Title: Formate-dependent phosphoribosylglycinamide formyltransferase (purT) in Bacillus subtilis

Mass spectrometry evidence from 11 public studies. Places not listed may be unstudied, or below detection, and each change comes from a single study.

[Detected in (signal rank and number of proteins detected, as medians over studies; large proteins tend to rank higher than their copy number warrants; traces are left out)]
- pellicle biofilm; #350 of 2500 (1 study)
- cultured cells; #510 of 1700 (7 studies, 390 to 1000)
- spores and germinating cells; #720 of 1500 (1 study)

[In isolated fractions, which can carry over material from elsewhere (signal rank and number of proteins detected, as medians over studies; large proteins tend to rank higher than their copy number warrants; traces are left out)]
- cultured cells, soluble fraction; #290 of 1700 (1 study)
- cultured cells, cytosol; #270 of 1100 (1 study)

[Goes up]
- subtilin-induced IsaA production (2 h) vs non-induced [cytosolic fraction of Bacillus subtilis 168 carrying pRAG3::isaA grown in LB medium]: quantified only in IsaA induced (n=3)
- 3% ethanol (60 min) vs untreated [Bacillus subtilis PY79 wild-type cells]: 2.3x (n=3)
- 3% ethanol (60 min) vs untreated, in stressosome deletion strain [Bacillus subtilis PY79 cells with clean deletion of rsbRA-rsbS and all other stressosome components]: 3.2x (n=3)
- 3% ethanol (60 min) vs untreated, in rsbRA/rsbS stop-codon strain [Bacillus subtilis PY79 cells with stop codons in rsbRA and rsbS and deletion of other stressosome components]: 2.7x (n=3)

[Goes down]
- ymcA deletion vs wild type, 60 min after shift to 54 °C [Bacillus subtilis cultures grown in LB medium at 37 °C]: 2.2x (n=3)
- ymcA deletion vs wild type, late exponential phase [Bacillus subtilis 168 cells grown in LB]: 4x (n=4)
- 20 h vs 8 h of biofilm growth [pellicle biofilm of Bacillus subtilis NCIB 3610]: 3.3x (n=3)
- 32 h vs 8 h of biofilm growth [pellicle biofilm of Bacillus subtilis NCIB 3610]: 3.2x (n=3)